== Zea mays LOC100274554 Alpha-galactosidase ==

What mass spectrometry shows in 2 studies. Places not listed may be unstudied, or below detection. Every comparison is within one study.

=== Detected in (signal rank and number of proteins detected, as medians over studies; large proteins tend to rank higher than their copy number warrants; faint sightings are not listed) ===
  root: rank 210 of 1000 (2 studies, 140 to 290)
  leaf: rank 540 of 1500 (1 study)

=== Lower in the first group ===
  leaves of popcorn maize seedlings of the osmotic-tolerant inbred line 1824-2; PEG osmotic stress vs control in tolerant line: 4.8x (n=3)
  leaves of popcorn maize seedlings of the osmotic-sensitive inbred line 1877-3; PEG osmotic stress vs control in sensitive line: 4.5x (n=3)